# Homo sapiens PRRT4 (Proline-rich transmembrane protein 4) [C9JH25]

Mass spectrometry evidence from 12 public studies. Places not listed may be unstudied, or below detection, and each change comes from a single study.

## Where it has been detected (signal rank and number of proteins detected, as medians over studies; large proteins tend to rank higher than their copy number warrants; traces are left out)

- SK-N-BE(2) cells [#4000 of 7600 (1 study)]

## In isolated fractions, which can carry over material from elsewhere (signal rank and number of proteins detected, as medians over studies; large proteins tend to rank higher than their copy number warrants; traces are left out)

- SH-SY5Y cells, cell surface [#320 of 2300 (1 study)]
- SK-N-BE(2)-C cells, plasma membrane [#630 of 4900 (1 study)]
- NB-EBC1 cells, plasma membrane [#860 of 5000 (1 study)]
- SH-SY5Y cells, mitochondria [#880 of 3000 (1 study)]

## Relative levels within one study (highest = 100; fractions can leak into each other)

- SK-N-AS cells 100, HEK293T cells 5

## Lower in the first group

- chronic heat stress 39 °C for 4 days vs 37 °C, Hsp90α knockout — human HEK293T cells — 1.8× (n=3)
- chronic heat stress 39 °C for 1 day vs 37 °C, Hsp90β knockout — human HEK293T cells — 1.5× (n=3)
- chronic heat stress 39 °C for 4 days vs 37 °C, Hsp90β knockout — human HEK293T cells — 1.6× (n=3)
- doxycycline-induced EWSR1-FLI1 knockdown vs untreated — human POE Ewing sarcoma cells with doxycycline-inducible EWSR1-FLI1 shRNA — 2.4× (n=3)
- 10 µM TBBPA vs DMSO (4 days) — in vitro differentiated human SGBS adipocytes — 3.3× (n=4)
- 10 µM TBBPA vs DMSO (8 days) — in vitro differentiated human SGBS adipocytes — 4.8× (n=4)
- 10 µM TCBPA vs DMSO (8 days) — in vitro differentiated human SGBS adipocytes — 4.8× (n=4)

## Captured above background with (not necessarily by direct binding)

- Kir2.1 wild-type BioID vs transmembrane control BioID — BirA*-FLAG bait BioID streptavidin pull-downs from human Flp-In T-REx 293 cells — quantified only in Kir2.1 WT (n=3)

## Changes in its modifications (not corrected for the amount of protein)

- S533 phosphorylation (C9JH25): 10% serum (10 min) vs untreated — human BT-474 cells — 6.4× lower (n=4)
- S731 phosphorylation (C9JH25): 2 µM rosiglitazone vs solvent control — differentiated human SGBS adipocytes at day 12 — 15× higher (n=4)
- S766 phosphorylation (C9JH25): 8 days vs 0 min of differentiation — human pluripotent stem cells differentiating into cerebral organoids — 3.1× higher (n=4)